Title: Rattus norvegicus Col6a2 – Collagen type VI alpha 2 chain

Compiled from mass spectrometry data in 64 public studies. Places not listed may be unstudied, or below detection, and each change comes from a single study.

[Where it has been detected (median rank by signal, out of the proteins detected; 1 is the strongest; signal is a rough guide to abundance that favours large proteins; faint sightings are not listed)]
biotube graft: rank 6 of 1600 (1 study)
ovary: rank 45 of 2400 (1 study)
colon: rank 41 of 1800 (1 study)
prostate: rank 66 of 3900 (1 study)
submandibular gland: rank 110 of 4700 (1 study)
cochlea: rank 120 of 2000 (1 study)
skeletal muscle: rank 160 of 3400 (1 study)
skin: rank 97 of 780 (1 study)
lung: rank 310 of 7600 (2 studies, 85 to 540)
heart: rank 230 of 3200 (10 studies, middle half 180 to 350)
tibialis anterior muscle: rank 100 of 640 (1 study)
trigeminal ganglion: rank 300 of 4800 (1 study)
testis: rank 300 of 4400 (2 studies, 240 to 350)
cardiomyocyte-neuron co-culture: rank 300 of 2500 (1 study)
kidney: rank 520 of 6200 (4 studies, 430 to 950)
heart left ventricle: rank 380 of 3300 (5 studies, 200 to 450)
periodontal ligament: rank 96 of 190 (1 study)
glomerulus: rank 570 of 6200 (1 study)
right atrium: rank 600 of 5700 (1 study)
plantaris muscle: rank 270 of 1100 (1 study)
left atrium: rank 650 of 5600 (1 study)
kidney tubules: rank 910 of 5900 (1 study)
neurointermediate lobe of pituitary: rank 1200 of 7400 (2 studies)
bone marrow mesenchymal stromal cells: rank 1300 of 7300 (1 study)
right ventricle: rank 1300 of 5300 (1 study)
liver: rank 1100 of 3500 (7 studies, 380 to 1700)
ependymal cells: rank 650 of 1100 (1 study)
left ventricle: rank 1500 of 5400 (1 study)
RCS cells: rank 1600 of 3400 (1 study)
hippocampus: rank 2600 of 8000 (3 studies, 1900 to 3400)
cardiac fibroblasts: rank 1500 of 2800 (1 study)
astrocytes: rank 2000 of 3700 (1 study)
atrial cardiomyocytes: rank 2200 of 4400 (1 study)
Sertoli cells: rank 2300 of 4400 (1 study)
cardiomyocytes: rank 2200 of 4000 (3 studies, 1400 to 2400)
cerebral cortex: rank 2300 of 3900 (1 study)
medial prefrontal cortex: rank 2500 of 4500 (1 study)
medial amygdala: rank 2900 of 4500 (1 study)
heart primordium: rank 3800 of 7200 (1 study)
INS-1E cells: rank 4800 of 10000 (1 study)

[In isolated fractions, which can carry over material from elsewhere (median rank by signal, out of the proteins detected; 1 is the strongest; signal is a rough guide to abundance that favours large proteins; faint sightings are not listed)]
spleen, extracellular matrix extract: rank 16 of 480 (1 study)
neonatal ventricular myocytes, culture medium: rank 34 of 620 (1 study)
right ventricle, mitochondria: rank 550 of 2500 (1 study)
L6 myoblasts, membranes: rank 1100 of 6200 (1 study)

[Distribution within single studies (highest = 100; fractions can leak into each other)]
right atrium 100, left atrium 92, right ventricle 35, left ventricle 27
lung 100, skeletal muscle 82, testis 28, kidney 22
microvascular fragment spheroids 100, tumor cell spheroids 50, angiotumoroids 30
fractions of INS-1E cells: nucleus 100, membranes 76, whole 42, cytoplasm 8

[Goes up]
heart tissue of rats | myocardial infarction vs sham operation, 15 days after operation | 1.7× (n=3)
heart tissue of rats | 15 days vs day of myocardial infarction, untreated | 2× (n=3)
neonatal rat ventricular myocytes in culture | Tbx18 transduction vs GFP transduction | 1.9× (n=5)

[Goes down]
angiotumoroids of primary rat breast tumor cells co-cultured with adipose-derived microvascular fragments in low-attachment culture vs spheroids of rat adipose-derived microvascular fragments grown in low-attachment culture | angiotumoroid (tumor cells plus microvascular fragments) vs microvascular fragment spheroid | 3.3× (n=4)
left ventricular myocardium of adult male Sprague-Dawley rats | 4 h after 13.5 min ischemia-reperfusion vs early time point, without preconditioning | 1.5× (n=8)
left ventricular myocardium of adult male Sprague-Dawley rats | 4 h after reperfusion vs early time point, with ischemic preconditioning | 1.3× (n=8)
rat INS-1E insulinoma cells | thapsigargin 200 nM (16 h) vs untreated | 1.5× (n=2)
rat INS-1E insulinoma cells | thapsigargin 200 nM (24 h) vs untreated | 1.6× (n=2)
membrane-enriched fraction of rat L6 myoblast cell line differentiated into myotubes | 7-day myotubes vs undifferentiated myoblasts | 1.6× (n=3)

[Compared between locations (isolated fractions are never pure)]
Rattus norvegicus INS-1E cells | cytoplasm vs total lysate | 5.7× lower (n=3)
Rattus norvegicus INS-1E cells | membrane fraction vs total lysate | 1.5× higher (n=3)
Rattus norvegicus INS-1E cells | nucleus vs total lysate | 2.2× higher (n=3)
Rattus norvegicus | kidney vs liver | 2.5× higher (n=3)
heart tissue of rats | left atrium vs left ventricle | 3.1× higher (n=3)
Rattus norvegicus | lung vs kidney | 4.2× higher (n=4)
heart tissue of rats | right atrium vs right ventricle | 2.7× higher (n=3)
Rattus norvegicus | leg muscle vs kidney | 4.1× higher (n=4)
Rattus norvegicus | testis vs liver | 3.9× higher (n=3)